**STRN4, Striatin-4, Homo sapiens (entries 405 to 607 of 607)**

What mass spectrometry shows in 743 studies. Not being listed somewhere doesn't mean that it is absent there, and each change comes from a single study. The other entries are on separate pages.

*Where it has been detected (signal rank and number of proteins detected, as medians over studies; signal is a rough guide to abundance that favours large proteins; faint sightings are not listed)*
osteoblasts; rank 3800 of 7100 (1 study)
intestinal organoid monolayers (Homo sapiens with microbial community); rank 3600 of 6300 (1 study)
memory T cells; rank 3400 of 5500 (1 study)
gastric cancer cell lines; rank 3900 of 7500 (1 study)
SCC13 cells; rank 3000 of 4400 (1 study)
CD4+CCR6+ T cells; rank 3200 of 5000 (1 study)
double-positive cells; rank 3400 of 5800 (1 study)
H4 cells; rank 3300 of 5100 (1 study)
NCI-H660 cells; rank 4400 of 9500 (1 study)
LM2 cells; rank 3900 of 7400 (1 study)
dermal lymphatic endothelial cells; rank 3100 of 4600 (1 study)
monocyte-derived macrophages; rank 3500 of 5800 (5 studies, 2200 to 4700)
mammary epithelial and breast cancer cell lines; rank 3000 of 4300 (1 study)
THP-1 cells; rank 3600 of 6100 (5 studies, 2400 to 4100)
U1 cells (Homo sapiens with Human immunodeficiency virus 1); rank 3700 of 6400 (1 study)
transplanted colon organoids; rank 3100 of 4700 (1 study)
trophoblast stem cells; rank 3300 of 5200 (2 studies, 2400 to 4200)
HL-60 cells; rank 3200 of 4800 (2 studies, 2600 to 3700)
soleus muscle; rank 3500 of 5800 (1 study)
umbilical vein endothelial cells; rank 3500 of 5900 (3 studies, 3200 to 3800)
ML-2 cells; rank 3500 of 5800 (1 study)
right atrium; rank 3300 of 5200 (1 study)
pancreatic cancer cells; rank 3900 of 7000 (2 studies, 3400 to 4300)
DLD-1 cells; rank 4400 of 8900 (3 studies, 3000 to 4500)
liver; rank 3700 of 6300 (4 studies, 2300 to 5300)
PLB-985 cells; rank 3600 of 5900 (1 study)
pleura; rank 3500 of 5500 (1 study)
QBI-293 cells; rank 3900 of 7000 (1 study)
lung; rank 4400 of 8800 (3 studies, 3100 to 5000)
urinary bladder; rank 3200 of 4600 (1 study)
ERα-CALUX cells; rank 3200 of 4700 (1 study)
Huh7 cells (Homo sapiens with Severe acute respiratory syndrome coronavirus 2); rank 4100 of 7600 (1 study)
NCI-H292 cells; rank 3600 of 6000 (1 study)
U937 cells; rank 3600 of 5800 (5 studies, 2700 to 4200)
differentiated neural progenitor cells; rank 3600 of 5900 (1 study)
SD-1 cells; rank 3600 of 5700 (1 study)
pancreatic neuroendocrine neoplasm; rank 4000 of 7000 (1 study)
synovial fibroblasts; rank 3700 of 6000 (1 study)
SU.86.86 cells; rank 4200 of 7900 (1 study)
naive T cells; rank 3500 of 5400 (1 study)
iPSC-derived macrophages; rank 4000 of 7200 (2 studies, 3500 to 4600)
PL-21 cells; rank 3600 of 5700 (1 study)
germinal vesicle oocytes; rank 3700 of 6000 (1 study)
kidney tubulointerstitium; rank 3900 of 6800 (1 study)
astrocytes (Homo sapiens with Severe acute respiratory syndrome coronavirus 2); rank 3600 of 5600 (1 study)
EA.hy926 cells; rank 4300 of 7900 (2 studies, 3400 to 5100)
pancreatic tumor; rank 4400 of 8200 (2 studies, 4300 to 4400)
SW620 cells; rank 3900 of 6700 (4 studies, 2200 to 4500)
jejunal mucosa; rank 3900 of 6400 (1 study)
MOLM-13 cells; rank 3700 of 5800 (3 studies, 2400 to 5000)
thoracic aorta; rank 4000 of 6800 (1 study)
OCI-AML5 cells; rank 3700 of 5900 (1 study)
osteosarcoma cells; rank 4100 of 7100 (1 study)
THP-1 cells (Homo sapiens with Semliki Forest virus); rank 3400 of 4900 (1 study)
EOL-1 cells; rank 3700 of 5900 (1 study)
OVSAHO cells; rank 3400 of 5000 (1 study)
iPSC-derived microglia; rank 4000 of 6700 (2 studies, 3900 to 4100)
metastatic pancreatic ductal adenocarcinoma tumor; rank 4100 of 7000 (1 study)
astrocytes (Homo sapiens with Human immunodeficiency virus 1 with Severe acute respiratory syndrome coronavirus 2); rank 3700 of 5600 (1 study)
granulosa cells; rank 3700 of 5700 (1 study)
HEK293T cells (Homo sapiens with Severe acute respiratory syndrome coronavirus 2); rank 3600 of 5200 (1 study)
jejunal enterocytes; rank 3900 of 6200 (1 study)
A549 cells (Homo sapiens with Influenza A virus); rank 4200 of 7100 (4 studies, 3100 to 5100)
SIG-M5 cells; rank 3800 of 5800 (1 study)
skin tumor; rank 4100 of 6500 (1 study)
A549 cells (Homo sapiens with Human adenovirus C serotype 5); rank 3800 of 5600 (1 study)
patient-derived tumoroids; rank 4200 of 6600 (1 study)
MelJuSo cells; rank 4200 of 6700 (1 study)
OE33 cells; rank 3800 of 5500 (1 study)
fibroblasts (Homo sapiens with human cytomegalovirus); rank 4200 of 6600 (1 study)
liver metastasis; rank 4300 of 7000 (1 study)
Ramos cells; rank 4200 of 6700 (2 studies, 3800 to 4600)
SKM-1 cells; rank 4000 of 6000 (1 study)
pericytes (Homo sapiens with Severe acute respiratory syndrome coronavirus 2); rank 4200 of 6500 (1 study)
cultured cancer cells; rank 4800 of 8300 (1 study)
pericytes (Homo sapiens with Human immunodeficiency virus 1 with Severe acute respiratory syndrome coronavirus 2); rank 4200 of 6500 (1 study)
KM12 cells; rank 4300 of 6700 (1 study)
T47D cells; rank 4100 of 5900 (3 studies, 2800 to 4200)
kidney cortex; rank 4200 of 6200 (1 study)
GP2d cells; rank 4200 of 6200 (1 study)
Huh7 cells (Homo sapiens with MERS coronavirus); rank 4400 of 6900 (1 study)
pericytes; rank 4300 of 6500 (1 study)
ovarian tumor; rank 4900 of 8100 (2 studies, 4500 to 5200)
MOLT-4 cells; rank 4200 of 6100 (1 study)
LNCaP AI cells; rank 4400 of 6700 (1 study)
sperm; rank 4500 of 6800 (2 studies, 3200 to 5800)
LNCaP cells; rank 4600 of 6700 (3 studies, 3600 to 4700)
colorectal tumor; rank 5700 of 10000 (1 study)
colon goblet cells; rank 4700 of 6800 (1 study)
KYSE-270 cells; rank 5300 of 8300 (1 study)
HFFF-TERT fibroblasts (Homo sapiens with Human betaherpesvirus 5); rank 5200 of 7800 (1 study)
head and neck squamous cell carcinoma tumor; rank 5700 of 9200 (1 study)

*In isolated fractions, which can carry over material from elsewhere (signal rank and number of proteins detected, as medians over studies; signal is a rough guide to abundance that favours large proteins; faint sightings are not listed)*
Jurkat cells, extracellular vesicles; rank 210 of 3600 (1 study)
HEK293 cells, soluble fraction; rank 630 of 4200 (1 study)
16HBE14o- cells, microvesicles; rank 730 of 3800 (1 study)
fetal cortex cerebroids, soluble ECM fraction; rank 660 of 2800 (1 study)
HEK293T cells, REEP5-positive ER membrane vesicles; rank 900 of 3700 (1 study)
16HBE14o- cells, microvesicles (Homo sapiens with Mycobacteroides abscessus); rank 1100 of 4500 (1 study)
HEK293F cells, cytoplasm; rank 1600 of 5700 (1 study)
angular gyrus, sarkosyl-insoluble fraction; rank 1900 of 7500 (1 study)
fibroblasts, cytosol; rank 1700 of 6100 (1 study)
IMR-90 cells, soluble fraction; rank 2000 of 7100 (1 study)

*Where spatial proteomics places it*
cytosol, including cytoskeleton; HCC827 cells, MCF7 cells, NCI-H322 cells, U251 cells
cytosol; NCI-H2009 cells, A549 cells

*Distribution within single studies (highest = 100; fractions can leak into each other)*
NB4 cells 100, SET-2 cells 61, Mono-Mac-6 cells 58, HEL92.1.7 cells 57, down to SKM-1 cells 25
SK-MEL-1 cells 100, RPMI-7951 cells 87, SH-4 cells 75, SK-MEL-3 cells 71, down to G-361 cells 46
COR-L24 cells 100, TT cells 89, SU.86.86 cells 38, KYSE-270 cells 19
HLE cells 100, HLF cells 96, SNU-182 cells 80, SNU-387 cells 75, down to HuH-1 cells 40
SK-MEL-147 cells 100, MCF7 cells 97, NCI-H2030 cells 94, LPS141 cells 92, down to K562 cells 45
SW1990 cells 100, HPAC cells 59, PANC-1 cells 26, MIA PaCa-2 cells 26, down to Panc 10.05 cells 18
HLE cells 100, HLF cells 95, SNU-182 cells 80, SNU-387 cells 75, down to PH5CM-LTb1 cells 39
KURAMOCHI cells 100, IGROV1 cells 89, A2780 cells 82, JHOC-5 cells 72, down to CaOV3 cells 23
fractions of neural stem cells: cytosol 100, whole 93, nucleus 49
MOLM-16 cells 100, K562 cells 51, NOMO-1 cells 43
fractions of HEK293T cells: REEP5-positive ER membrane vesicles 100, microsomes 30, whole 24

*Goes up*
human 22Rv1 prostate cancer cells vs human RWPE-1 benign prostate epithelial cells | 22Rv1 prostate cancer cells vs benign RWPE-1 cells, both in MEM | 1.9x (n=3)
human HCCLM3 hepatocellular carcinoma cells | TGFB1 (10 ng/mL, 48 h) vs untreated | 1.7x (n=3)
human HL-60 acute myeloid leukemia cells | venetoclax-azacitidine resistant subline vs parental | 1.6x (n=4)
human HT-29 colorectal adenocarcinoma cells | 25 µM mitragynine (24 h) vs DMSO vehicle | 1.9x (n=5)
H9 human embryonic stem cells differentiating into induced neurons by NGN2 induction | day 8 vs day 0 of neuronal differentiation | 1.5x (n=2)
H9 human embryonic stem cells differentiating into induced neurons by NGN2 induction | day 10 vs day 0 of neuronal differentiation | 1.4x (n=2)
H9 human embryonic stem cells differentiating into induced neurons by NGN2 induction | day 12 vs day 0 of neuronal differentiation | 1.3x (n=2)
human induced pluripotent stem cells 201B7 vs human dermal fibroblasts HDF1388 in culture | iPSC 201B7 vs parental dermal fibroblasts | 1.8x (n=3)
human NGN3-inducible iPSC-derived neurons (NGN3m line) differentiated in culture | day 5 vs day 3 of doxycycline-induced NGN3 differentiation | 1.8x (n=3)
human LUHMES cells differentiated towards neurons in culture | day 15 of differentiation vs day 0, wild type | 2.6x (n=3)
human MDA-MB-231 breast cancer cells vs human MCF-10A breast epithelial cells | MDA-MB-231 triple-negative breast cancer cells vs non-tumorigenic MCF-10A cells | 1.5x (n=9)
human MDA-MB-231BR breast cancer cells | Plasmax vs DMEM culture medium | quantified only in Plasmax (n=3)
human RPTEC/TERT1 renal proximal tubular epithelial cells | FLCN knockout vs FLCN wild-type | quantified only in FLCN knockout (n=3)
human SH-SY5Y neuroblastoma cells | differentiated vs undifferentiated, wild type | 1.5x (n=3)
chromatin fraction of human U2OS cells | H2O2 (5 min) vs untreated | 1.7x (n=4)
tissue-engineered human veins | reconditioning with whole blood vs decellularized | 1.6x (n=15)

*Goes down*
primary B cells isolated from human peripheral blood and cultured | EBV infection (4 days) vs uninfected | 1.5x (n=3)
primary B cells isolated from human peripheral blood and cultured | EBV infection (7 days) vs uninfected | 1.6x (n=3)
primary B cells isolated from human peripheral blood and cultured | EBV infection (14 days) vs uninfected | 1.4x (n=3)
patient-derived GNS166 glioma stem cells cultured as adherent neural stem cell cultures | 5 µM FRB44 vs untreated | 1.6x (n=4)
human induced pluripotent stem cells undergoing hepatogenic differentiation | day 12 of hepatogenic differentiation vs day 0 undifferentiated | 1.7x (n=4)
human Ff-I01 iPSCs differentiated into hepatocyte-like cells in 2D culture | day 7 of differentiation vs day 0 iPSCs | 1.4x (n=3)
human Ff-I01 iPSCs differentiated into hepatocyte-like cells in 2D culture | day 9 of differentiation vs day 0 iPSCs | 1.3x (n=3)
human Ff-I01 iPSCs differentiated into hepatocyte-like cells in 2D culture | day 11 of differentiation vs day 0 iPSCs | 1.3x (n=3)
human Ff-I01 iPSCs differentiated into hepatocyte-like cells in 2D culture | day 13 of differentiation vs day 0 iPSCs | 1.5x (n=3); this study has 2 more such comparisons
serum-free culture medium of human MDA-MB-231 breast cancer cells | palbociclib (7 days) vs DMSO | 1.4x (n=3)
human SW620 colorectal adenocarcinoma cells vs human SW480 colorectal adenocarcinoma cells | SW620 vs SW480 cells | 1.5x (n=3)
human U-2 OS osteosarcoma cells | CPSF6 knockdown vs non-silencing control, both at 39 °C | 1.5x (n=4)

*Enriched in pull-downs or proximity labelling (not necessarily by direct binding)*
anti-FLAG pull-downs from human BT-16 atypical teratoid rhabdoid tumor cells | 3xFLAG-AMBRA1 pull-down vs 3xFLAG alone | quantified only in BT16 AMBRA1 (n=5)
streptavidin pull-downs of biotinylated proteins from human cells with doxycycline-inducible TurboID fusions | RAF1 catalytic domain-TurboID vs GFP-TurboID, both amino acid starved for 30 min | 2x (n=3)
anti-FLAG pull-downs from human HaCaT keratinocytes expressing FLAG-tagged dengue virus envelope protein | E273T envelope pull-down vs control pull-down | quantified only in HaCaT E273T (n=3)
streptavidin pull-downs of biotinylated proteins from human HEK293 Flp-In T-REx cells expressing FLAG-TurboID constructs | RNPS1 C-terminal deletion-TurboID vs NLS-TurboID control | quantified only in RNPS1 DelC (n=4)
streptavidin pull-downs of biotinylated proteins from human HEK293 DPP9 knockout Flp-In T-REx cells | HA-miniTurboID-DPP9 pull-down vs DPP9 knockout cells without bait | quantified only in mTB-DPP9 bait (n=3)
streptavidin pull-downs of biotinylated proteins from human HEK293 DPP9 knockout Flp-In T-REx cells | HA-miniTurboID-DPP9 S730A pull-down vs cells without bait, both with thapsigargin | 13x (n=2)
pull-downs from the cytoplasmic fraction of DSP-crosslinked human HEK293-F cells | anti-CCT3 IP vs mock IgG IP, cytoplasmic fraction | quantified only in cytoplasm CCT3 (n=4)
pull-downs from the nuclear fraction of DSP-crosslinked human HEK293-F cells | anti-CCT3 IP vs mock IgG IP, nuclear fraction | quantified only in nucleus CCT3 (n=4)
streptavidin pull-downs from human HEK293T cells transiently expressing BirA* fusion proteins | BirA*-LSD1 pull-down vs BirA*-NLS | 2.3x (n=3)
streptavidin pull-downs from human HEK293T cells transiently expressing BirA* fusion proteins | BirA*-CoREST1 pull-down vs BirA*-NLS | 2.1x (n=3)
streptavidin pull-downs of biotinylated proteins from human HEK-293T cells expressing BioID2 | MAP4K4-BioID2 (C-terminal fusion) pull-down vs BioID2 alone | quantified only in C-term MAP4K4 (n=3)
streptavidin pull-downs of biotinylated proteins from human HEK-293T cells expressing BioID2 | BioID2-MAP4K4 (N-terminal fusion) pull-down vs BioID2 alone | quantified only in N-term MAP4K4 (n=3)
streptavidin pull-downs from human HEK293T cells | miniTurbo-CSNK1G3 (30 min biotin) vs miniTurbo-V5 alone (60 min biotin) | 5.5x (n=3)
streptavidin pull-downs of biotinylated proteins from human HEK293T cells expressing miniTurbo fusions | NRF2 E79Q miniTurbo pull-down vs NLS-miniTurbo control | quantified only in NRF2 E79Q (n=3)
BioID2 streptavidin pull-downs from human HEK293T cells | BioID2-LRRK2 pull-down vs BioID2 tag alone | 14x (n=9)
streptavidin BioID pull-downs from human LX-2 hepatic stellate cells | BirA-TAZ pull-down vs BirA empty | quantified only in BirA-TAZ (n=3)
FLAG-GFP tandem affinity purifications from human MCF10A cells | FLAG-GFP PPP2R1A pull-down vs FLAG-GFP alone | quantified only in MCF10A PPP2R1A (n=3)
RIME pull-downs from human MCF-7 cells | ERα pull-down vs IgG, both DMSO-treated | quantified only in ER DMSO (n=4)
RIME pull-downs from human MCF-7 cells | ERα pull-down vs IgG, both dTRIM24-treated | quantified only in ER dTRIM24 (n=4)
RIME pull-downs from human MCF7 cells | anti-ER pull-down vs rabbit IgG, both DMSO-treated | quantified only in ER DMSO (n=4)
FLAG-GFP tandem affinity purifications from human MDA-MB-231 cells | FLAG-GFP PPP2R1A pull-down vs FLAG-GFP alone | quantified only in MDA PPP2R1A (n=3)

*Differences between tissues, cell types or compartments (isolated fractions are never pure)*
Homo sapiens CD4+ T cells | nucleus vs cytosol, resting cells | 3.9x higher (n=3)
Homo sapiens | hepatic stellate cells vs hepatocytes | quantified only in Stellate cells (n=3)
Homo sapiens | HLE cells vs PH5CH hepatocytes | 1.9x higher (n=3)
Homo sapiens iPSC-derived cortical neurons | neurites vs somata, wild-type ZNF804A | 1.8x higher (n=5)
Homo sapiens | KURAMOCHI vs OVSAHO cells | 3.6x higher (n=6)
Homo sapiens | KURAMOCHI vs NIHOVCAR3 cells | 2.4x higher (n=6)
Homo sapiens | KURAMOCHI vs CAOV3 cells | 3.8x higher (n=6)
human neural stem cells | nucleus vs whole cell input | 1.9x lower (n=4)
human neural stem cells | nucleus vs cytosol | 2x lower (n=4)
Homo sapiens | hSYN1::dTomato+ neurons vs SOX2::EGFP+ progenitors at day 60 | 1.4x higher (n=3)
Homo sapiens | RKO cells vs iPSCs | 1.4x lower (n=3)

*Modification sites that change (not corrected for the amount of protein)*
K146 acetylation (Q9NRL3): human HAP1 cells | HDAC3 knockout with catalytically inactive HDAC3 vs wild type | 1.4x higher (n=3)
K711 acetylation (Q9NRL3): human HAP1 cells | HDAC3 knockout with catalytically inactive HDAC3 vs wild type | 1.5x higher (n=3)
S155 phosphorylation (Q9NRL3): human PANC-1 pancreatic carcinoma cells | vvDD-IL2 vaccinia virus infection vs mock | 2x higher (n=4)
S167 phosphorylation (Q9NRL3): human PANC-1 pancreatic carcinoma cells | vvDD-IL2 vaccinia virus infection vs mock | 1.4x lower (n=4)
S206 phosphorylation (Q9NRL3): human A549 cells | HBSS starvation (1 h) vs fed DMEM | 2x higher (n=6)
S206 phosphorylation (Q9NRL3): washed blood platelets from healthy adult volunteers | CRP-XL (10 µg/ml, 5 min) vs resting | 1.5x higher (n=5)
S206 phosphorylation (Q9NRL3): human BT-474 cells | 10% serum (10 min) vs untreated | 2.3x lower (n=4)
S206 phosphorylation (Q9NRL3): human DLD-1 cells | 10% serum (10 min) vs untreated | 1.6x lower (n=4)
S230 phosphorylation (Q9NRL3): human PANC-1 pancreatic carcinoma cells | vvDD-IL2 vaccinia virus infection vs mock | 2.2x higher (n=4)
S234 phosphorylation (Q9NRL3): human retinal pigment epithelial cells | USP7 inhibitor (4 h) vs untreated | 1.5x lower (n=2)
S234 phosphorylation (Q9NRL3): human retinal pigment epithelial cells | okadaic acid vs untreated | 6.5x higher (n=3)
S276 phosphorylation (Q9NRL3): differentiated human SGBS adipocytes at day 12 | 2 µM rosiglitazone vs solvent control | 1.8x higher (n=4)
S276 phosphorylation (Q9NRL3): differentiated human SGBS adipocytes at day 12 vs human SGBS preadipocytes | differentiated adipocytes (solvent) vs preadipocytes | 1.8x higher (n=4)
S342 phosphorylation (Q9NRL3): human OVCAR5 ovarian cancer cells | cisplatin for 24 h vs untreated, V5-CT45 cells | 1.9x lower (n=4)
S342 phosphorylation (Q9NRL3): human RPE-1 retinal pigment epithelial cells | kinase-dead DYRK1A(K188R)-SFB vs wild-type DYRK1A-SFB overexpression | 1.7x lower (n=4)
S342 phosphorylation (Q9NRL3): human SW-480 colorectal adenocarcinoma cells | LB-100 (4 µM, 12 h) vs untreated | 3x higher (n=4)
S53 phosphorylation (Q9NRL3): human ML-1 cells | 10% serum (10 min) vs untreated | 1.7x lower (n=4)
T377 phosphorylation (Q9NRL3): human BT-474 cells | 10% serum (10 min) vs untreated | 3.3x higher (n=4)
T377 phosphorylation (Q9NRL3): human cardiac myocytes (HCM) in culture | 10% serum (10 min) vs untreated | 4.8x higher (n=4)
T377 phosphorylation (Q9NRL3): human coronary artery endothelial cells in culture | VEGFA (5 min) vs untreated | 7.6x higher (n=4)
T377 phosphorylation (Q9NRL3): human coronary artery endothelial cells in culture | VEGFA (15 min) vs untreated | 6.4x higher (n=4)
T377 phosphorylation (Q9NRL3): human DLD-1 cells | 10% serum (10 min) vs untreated | 3.3x higher (n=4)
T377 phosphorylation (Q9NRL3): human NCI-H358 lung cancer cells | MRTX1257 (24 h) vs DMSO | 1.8x lower (n=4)
T377 phosphorylation (Q9NRL3): human NCI-H358 lung cancer cells | MRTX1257 (72 h) vs DMSO | 1.4x lower (n=4)
T377 phosphorylation (Q9NRL3): human HaCaT cells | 10% serum (10 min) vs untreated | 19x higher (n=4)
T377 phosphorylation (Q9NRL3): human HepG2 cells | 10% serum (10 min) vs untreated | 5.8x higher (n=4)
T377 phosphorylation (Q9NRL3): human ML-1 cells | 10% serum (10 min) vs untreated | 13x higher (n=4)
T377 phosphorylation (Q9NRL3): human WM239a melanoma cells stably expressing BRAF V600E | trametinib (1 µM, 2 h) vs DMSO | 10x lower (n=4)